Title: Drosophila melanogaster pkaap – FI03282p [Q9V3I3]

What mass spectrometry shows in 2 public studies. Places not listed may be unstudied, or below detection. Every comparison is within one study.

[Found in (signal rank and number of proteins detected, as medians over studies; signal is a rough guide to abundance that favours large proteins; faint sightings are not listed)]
- S2R+ cells: no. 1800 of 4200 (1 study)

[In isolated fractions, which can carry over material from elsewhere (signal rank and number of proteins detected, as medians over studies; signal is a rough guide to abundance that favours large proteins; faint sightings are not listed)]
- S2 cells, lipid droplets: no. 1200 of 4100 (1 study)

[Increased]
- Fl(2)d knockdown vs lacZ control knockdown, in Drosophila S2R+ cells: 1.6-fold (n=4)